Homo sapiens Tetratricopeptide repeat protein 7A (TTC7A)

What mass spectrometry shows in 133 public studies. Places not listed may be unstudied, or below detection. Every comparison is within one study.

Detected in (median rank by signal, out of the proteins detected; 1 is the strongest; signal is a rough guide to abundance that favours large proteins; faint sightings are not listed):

  VL-17A cells: no. 740 of 6100 (1 study)
  MO3.13 cells: no. 1400 of 2000 (1 study)
  iPSC-derived retinal pigment epithelium: no. 2700 of 7600 (1 study)
  NALM-6 cells: no. 3000 of 8100 (1 study)
  iPSC-derived macrophages: no. 3200 of 9100 (1 study)
  AML cells: no. 2500 of 5700 (1 study)
  organotypic epidermis: no. 2700 of 6700 (1 study)
  MM.1S cells: no. 3000 of 6800 (5 studies, 2300 to 4500)
  ARPE-19 cells: no. 3400 of 8300 (1 study)
  NCI-H1568 cells: no. 3200 of 7200 (1 study)
  RC-K8 cells: no. 3400 of 7800 (1 study)
  BT-20 cells: no. 3500 of 8100 (1 study)
  blastocyst: no. 3000 of 5800 (1 study)
  enteroids: no. 3200 of 6300 (1 study)
  T-REx-293 cells: no. 3800 of 8900 (1 study)
  embryonic stem cells: no. 3900 of 9000 (1 study)
  foreskin fibroblasts: no. 3900 of 9000 (1 study)
  Kasumi-1 cells: no. 2800 of 4200 (1 study)
  THP-1 cells: no. 3500 of 6100 (6 studies, 2700 to 4300)
  adrenal gland: no. 3600 of 6300 (1 study)
  sperm: no. 3700 of 6800 (2 studies, 3000 to 4500)
  NCI-H929 cells: no. 4300 of 8500 (1 study)
  T cells: no. 3400 of 5100 (1 study)
  pancreatic islets: no. 3300 of 4700 (1 study)
  Calu-3 cells: no. 4100 of 7400 (1 study)
  JJN-3 cells: no. 4400 of 8400 (1 study)
  MDA-MB-468 cells: no. 5000 of 11000 (1 study)
  CD4+ CAR-T cells: no. 3400 of 5100 (1 study)
  N/TERT-1 keratinocytes: no. 4000 of 6900 (1 study)
  Caco-2 cells (Homo sapiens with Severe acute respiratory syndrome coronavirus 2): no. 4300 of 7400 (1 study)
  lymphoma cell lines: no. 4800 of 9100 (1 study)
  induced hepatocytes: no. 3900 of 5900 (1 study)
  Calu-3 cells (Homo sapiens with Severe acute respiratory syndrome coronavirus 2): no. 4300 of 7400 (1 study)
  A-498 cells: no. 4400 of 7400 (1 study)
  dermal fibroblasts: no. 3900 of 5900 (3 studies, 3200 to 4600)
  HepG2 cells: no. 4700 of 8200 (6 studies, 2200 to 6100)
  MV4-11 cells: no. 4700 of 8100 (2 studies, 3700 to 5700)
  MDA-MB-231 cells: no. 4700 of 7900 (2 studies, 4400 to 4900)
  proximal tubular epithelial cells: no. 4200 of 6400 (1 study)
  Merkel cell carcinoma xenograft tumor (Homo sapiens with Mus musculus): no. 5400 of 11000 (1 study)
  CD4+ T cells: no. 4600 of 7700 (2 studies, 3900 to 5400)
  A549 cells (Homo sapiens with Influenza A virus): no. 5000 of 8800 (2 studies, 4100 to 5800)
  synovial fibroblasts: no. 4100 of 6000 (1 study)
  cultured breast cell line: no. 4400 of 6900 (1 study)
  Caco-2 cells: no. 4500 of 7100 (2 studies, 4300 to 4700)
  K562 cells: no. 4800 of 8100 (1 study)
  esophagus: no. 4200 of 6000 (1 study)
  skin organoid epidermis: no. 4600 of 7100 (1 study)
  KM12 cells: no. 4500 of 6700 (1 study)
  MCF7 cells: no. 4700 of 7200 (4 studies, 960 to 4900)
  iPSC-derived microglia: no. 4600 of 6700 (2 studies, 4300 to 4800)
  mesenchymal stem cells: no. 4700 of 7200 (2 studies, 4400 to 5000)
  LS180 cells: no. 5900 of 11000 (1 study)
  breast: no. 4800 of 7300 (1 study)
  lung: no. 5600 of 9800 (2 studies)
  22Rv1 cells: no. 4900 of 7300 (1 study)
  SU.86.86 cells: no. 5000 of 7900 (1 study)
  NCI-H660 cells: no. 5500 of 9500 (1 study)
  A549 cells: no. 5100 of 7700 (6 studies, 4000 to 6100)
  Huh7 cells: no. 6100 of 11000 (1 study)
  OCI-Ly1 cells: no. 5300 of 7900 (1 study)
  HCT116 cells: no. 6200 of 11000 (1 study)
  HEK293 cells: no. 6400 of 11000 (1 study)
  SW480 cells: no. 5800 of 8800 (2 studies, 5300 to 6300)
  kidney tubular epithelial cells: no. 5900 of 9200 (1 study)
  SEM cells: no. 5600 of 8100 (1 study)
  HaCaT cells: no. 5700 of 8400 (1 study)
  embryoid bodies: no. 6200 of 9500 (1 study)
  HT-1080 cells: no. 6000 of 8900 (1 study)
  induced pluripotent stem cells: no. 6400 of 9600 (1 study)

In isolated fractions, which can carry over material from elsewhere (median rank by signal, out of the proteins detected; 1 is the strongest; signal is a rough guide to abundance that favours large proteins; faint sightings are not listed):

  retinal pigment epithelium, mitochondria-enriched fraction: no. 530 of 4100 (1 study)
  amniotic fluid, extracellular vesicles: no. 860 of 3400 (1 study)
  plasma cells, cell surface: no. 1000 of 3500 (1 study)

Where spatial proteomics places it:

  plasma membrane: NCI-H322 cells, U251 cells, HEK293 cells, A549 cells
  nucleus (UniProt gives cytoplasm and cell membrane): SGBS adipocytes

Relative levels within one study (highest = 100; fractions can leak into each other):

  BT-20 cells 100, HCC1143 cells 86, CAL-51 cells 60, HCC38 cells 58, down to MDA-MB-157 cells 44
  MDA-MB-231 cells mitochondria 100, T47D cells mitochondria 43, MCF-12F cells mitochondria 3

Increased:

  osteogenic induction for 14 days vs growth medium (day 0), mock control cells — human ASC/TERT1 adipose-derived mesenchymal stem cells carrying an empty vector — 1.7× (n=3)
  MG132 (from 2 h after infection) vs no MG132, in vaccinia virus infection at 12 h — human HFFF-TERT fibroblasts — 1.4× (n=3)
  day 1 vs day 0 of neuronal differentiation — H9 human embryonic stem cells differentiating into induced neurons by NGN2 induction — 2.2× (n=2)
  day 2 vs day 0 of neuronal differentiation — H9 human embryonic stem cells differentiating into induced neurons by NGN2 induction — 2.4× (n=2)
  day 4 vs day 0 of neuronal differentiation — H9 human embryonic stem cells differentiating into induced neurons by NGN2 induction — 1.9× (n=2)
  day 6 vs day 0 of neuronal differentiation — H9 human embryonic stem cells differentiating into induced neurons by NGN2 induction — 1.4× (n=2)
  day 17 of differentiation vs day 0 — human induced pluripotent stem cells differentiated into keratinocytes in culture — 1.6× (n=5)
  day 9 of differentiation vs day 0 iPSCs — human Ff-I01 iPSCs differentiated into hepatocyte-like cells in 2D culture — 1.5× (n=3)
  day 11 of differentiation vs day 0 iPSCs — human Ff-I01 iPSCs differentiated into hepatocyte-like cells in 2D culture — 2.2× (n=3)
  day 13 of differentiation vs day 0 iPSCs — human Ff-I01 iPSCs differentiated into hepatocyte-like cells in 2D culture — 3.7× (n=3)
  day 17 of differentiation vs day 0 iPSCs — human Ff-I01 iPSCs differentiated into hepatocyte-like cells in 2D culture — 4.6× (n=2)
  day 21 of differentiation vs day 0 iPSCs — human Ff-I01 iPSCs differentiated into hepatocyte-like cells in 2D culture — 3.4× (n=3)
  500 nM brequinar (7 days) vs DMSO — human PaTu-8902 pancreatic cancer cells — 1.4× (n=3)
  5 uM brequinar (7 days) vs DMSO — human PaTu-8902 pancreatic cancer cells — 1.5× (n=3)
  2% DMSO vs N2B27 medium without DMSO — human naive pluripotent stem cells differentiated in 2D culture toward trophectoderm — 1.8×
  TBXT-inhibiting DARPin D4 vs control DARPin E3_5, both with non-targeting sgRNA — human UM-Chor1 chordoma cells expressing Cas9 — 2.1× (n=3)
  TBXT-inhibiting DARPin D4 vs control DARPin E3_5, both with IGFBP3 knockout — human UM-Chor1 chordoma cells expressing Cas9 — 1.5× (n=3)

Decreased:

  22Rv1 prostate cancer cells vs benign RWPE-1 cells, both in MEM — human 22Rv1 prostate cancer cells vs human RWPE-1 benign prostate epithelial cells — quantified only in RWPE-1 MEM (n=3)
  EBV infection (2 days) vs uninfected — primary B cells isolated from human peripheral blood and cultured — 1.4× (n=3)
  EBV infection (4 days) vs uninfected — primary B cells isolated from human peripheral blood and cultured — 2.2× (n=3)
  EBV infection (7 days) vs uninfected — primary B cells isolated from human peripheral blood and cultured — 2.4× (n=3)
  EBV infection (14 days) vs uninfected — primary B cells isolated from human peripheral blood and cultured — 2.4× (n=3)
  EBV infection (28 days) vs uninfected — primary B cells isolated from human peripheral blood and cultured — 2.2× (n=3)
  triple-negative breast tumor vs matched adjacent non-tumor tissue — surgically resected breast tissue from patients with triple-negative breast cancer — 2.2× (n=9)
  covalent PIN1 inhibitor CL41 vs DMSO — cultured human cells — 1.4× (n=2)
  rosiglitazone vs solvent control — adipocytes differentiated in culture from stromal vascular fraction cells of human subcutaneous adipose tissue — 1.5× (n=7)
  DMAG-17 (3 days) vs untreated — proliferative early-passage human IMR90 lung fibroblasts — quantified only in untreated (n=3)
  day 8 vs day 0 of neuronal differentiation — H9 human embryonic stem cells differentiating into induced neurons by NGN2 induction — 1.5× (n=2)
  day 10 vs day 0 of neuronal differentiation — H9 human embryonic stem cells differentiating into induced neurons by NGN2 induction — 2.5× (n=2)
  day 12 vs day 0 of neuronal differentiation — H9 human embryonic stem cells differentiating into induced neurons by NGN2 induction — 2.2× (n=2)
  day 7 of neuronal induction vs undifferentiated iPSCs — human iPSC-derived cells carrying doxycycline-inducible NGN2, cultured feeder-free — quantified only in iPSC (n=3)
  day 14 of neuronal induction vs undifferentiated iPSCs — human iPSC-derived cells carrying doxycycline-inducible NGN2, cultured feeder-free — quantified only in iPSC (n=3)
  iPSC 201B7 vs parental dermal fibroblasts — human induced pluripotent stem cells 201B7 vs human dermal fibroblasts HDF1388 in culture — 4.7× (n=3)
  LNCaP prostate cancer cells vs benign RWPE-1 cells, both in MEM — human LNCaP prostate cancer cells vs human RWPE-1 benign prostate epithelial cells — quantified only in RWPE-1 MEM (n=3)
  tamoxifen-resistant (TAMR) vs parental, both serum-starved and unstimulated — human MCF7 breast cancer cells — 1.9× (n=3)
  long-term estrogen-deprived (LTED) cells in their own estrogen-free medium vs parental cells in normal medium — human MCF7 breast cancer cells — 2× (n=3)
  tamoxifen-resistant (TAMR) cells with 4-hydroxytamoxifen vs parental cells in normal medium — human MCF7 breast cancer cells — 2.4× (n=3)
  100 nM crenolanib vs DMSO control — extracellular vesicles secreted by human MOLM-14 acute myeloid leukemia cells — 2.3× (n=3)
  10 nM crenolanib plus 50 nM HPI-1 vs DMSO control — extracellular vesicles secreted by human MOLM-14 acute myeloid leukemia cells — 2× (n=3)
  CAF-induced MDSC vs immature dendritic cells — monocyte-derived myeloid cells from healthy human blood donors — 2× (n=3)
  48 h after enzymatic dissociation vs undissociated monolayer — human induced pluripotent stem cell-derived retinal pigment epithelium monolayers — 1.3× (n=3)
  rosiglitazone vs DMSO (4 days) — in vitro differentiated human SGBS adipocytes — 1.9× (n=4)
  10 µM TBBPA vs DMSO (4 days) — in vitro differentiated human SGBS adipocytes — 1.7× (n=4)
  rosiglitazone vs DMSO (8 days) — in vitro differentiated human SGBS adipocytes — 1.9× (n=3)
  temozolomide for 10 days vs untreated — human U251 glioblastoma cells under continuous temozolomide treatment — 1.6× (n=5)
  DON plus prostratin vs untreated — human U937 promonocytic cells — 1.3× (n=3)

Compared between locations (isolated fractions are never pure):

  membrane/organelle fraction vs cytosol, resting cells — Homo sapiens CD4+ T cells — 2.1× higher (n=3)
  foreskin fibroblasts vs HS980 embryonic stem cells — Homo sapiens — 1.3× higher (n=3)
  nuclear vs cytoplasmic fraction, mock-infected — Homo sapiens foreskin fibroblasts — quantified only in Nucleus mock (n=3)
  100,000 g pellet vs 10,000 g pellet — extracellular vesicles from conditioned medium of human Jurkat cells — 2.2× higher (n=3)
  nucleus vs whole cell input — human neural stem cells — 2.2× higher (n=4)
  nucleus vs cytosol — human neural stem cells — 2.2× higher (n=4)

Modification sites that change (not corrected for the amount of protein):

  S182 phosphorylation (Q9ULT0): cisplatin for 24 h vs untreated, V5 control cells — human OVCAR5 ovarian cancer cells — 1.6× lower (n=4)
  S182 phosphorylation (Q9ULT0): cisplatin for 24 h vs untreated, V5-CT45 cells — human OVCAR5 ovarian cancer cells — 2.2× lower (n=4)
  S182 phosphorylation (Q9ULT0): DYRK1A(WT)-SFB overexpression vs parental — human RPE-1 retinal pigment epithelial cells — 1.6× higher (n=4)
  S182 phosphorylation (Q9ULT0): kinase-dead DYRK1A(K188R)-SFB vs wild-type DYRK1A-SFB overexpression — human RPE-1 retinal pigment epithelial cells — 1.7× lower (n=4)
  S51 phosphorylation (Q9ULT0): MRTX1257 (72 h) vs DMSO — human NCI-H358 lung cancer cells — 1.3× higher (n=4)
  S51 phosphorylation (Q9ULT0): cisplatin for 24 h vs untreated, V5-CT45 cells — human OVCAR5 ovarian cancer cells — 1.7× lower (n=4)
  S51 phosphorylation (Q9ULT0): 10 µM ALGERNON (72 h) vs untreated — human U251 glioblastoma cells — 1.8× lower (n=4)
  S647 phosphorylation (Q9ULT0): MRTX1257 (24 h) vs DMSO — human NCI-H358 lung cancer cells — 1.4× higher (n=4)
  S647 phosphorylation (Q9ULT0): monkeypox virus infection (24 h) vs mock — human foreskin fibroblast HFF-1 cells — 2.8× lower (n=5)
  S647 phosphorylation (Q9ULT0): lapatinib (24 h) vs DMSO — human OE19 oesophageal adenocarcinoma cells — 2× higher (n=3)
  S647 phosphorylation (Q9ULT0): cisplatin for 24 h vs untreated, V5 control cells — human OVCAR5 ovarian cancer cells — 1.9× lower (n=4)
  S647 phosphorylation (Q9ULT0): cisplatin for 24 h vs untreated, V5-CT45 cells — human OVCAR5 ovarian cancer cells — quantified only in CT45 untreated (n=4)
  S647 phosphorylation (Q9ULT0): 2 µM rosiglitazone vs solvent control — differentiated human SGBS adipocytes at day 12 — 2.7× lower (n=4)
  S647 phosphorylation (Q9ULT0): differentiated adipocytes (solvent) vs preadipocytes — differentiated human SGBS adipocytes at day 12 vs human SGBS preadipocytes — 2.5× higher (n=4)
  S672 phosphorylation (Q9ULT0): 10% serum (10 min) vs untreated — human ML-1 cells — 6× lower (n=4)
  S678 and/or S679 phosphorylation (Q9ULT0): PIM3 overexpression vs control — human liver cancer cells — 2.3× higher (n=3)
  S679 phosphorylation (Q9ULT0): 30 min anti-IgM stimulation vs unstimulated, both with DMSO solvent — human BL-2 Burkitt lymphoma cells — 1.9× higher (n=2)
  S679 phosphorylation (Q9ULT0): MRTX1257 (72 h) vs DMSO — human SW837 colorectal cancer cells — 1.4× higher (n=4)
  S697 phosphorylation (Q9ULT0): DYRK1A(WT)-SFB overexpression vs parental — human RPE-1 retinal pigment epithelial cells — 1.7× higher (n=4)
  S697 phosphorylation (Q9ULT0): kinase-dead DYRK1A(K188R)-SFB vs wild-type DYRK1A-SFB overexpression — human RPE-1 retinal pigment epithelial cells — 1.8× lower (n=4)
  T653 phosphorylation (Q9ULT0): MRTX1257 (24 h) vs DMSO — human NCI-H358 lung cancer cells — 1.4× higher (n=4)
  T653 phosphorylation (Q9ULT0): 4 days vs 0 min of differentiation — human pluripotent stem cells differentiating into cerebral organoids — 1.4× higher (n=4)
  T653 phosphorylation (Q9ULT0): 8 days vs 0 min of differentiation — human pluripotent stem cells differentiating into cerebral organoids — 1.4× higher (n=4)
  T693 phosphorylation (Q9ULT0): 10% serum (10 min) vs untreated — human HaCaT cells — 14× lower (n=4)
  T693 phosphorylation (Q9ULT0): copanlisib (24 h) vs vehicle control (24 h) — human pancreatic ductal adenocarcinoma cells — 2.1× lower (n=3)
  T693 phosphorylation (Q9ULT0): DYRK1A(WT)-SFB overexpression vs parental — human RPE-1 retinal pigment epithelial cells — 1.4× higher (n=4)
  T693 phosphorylation (Q9ULT0): kinase-dead DYRK1A(K188R)-SFB vs wild-type DYRK1A-SFB overexpression — human RPE-1 retinal pigment epithelial cells — 1.6× lower (n=4)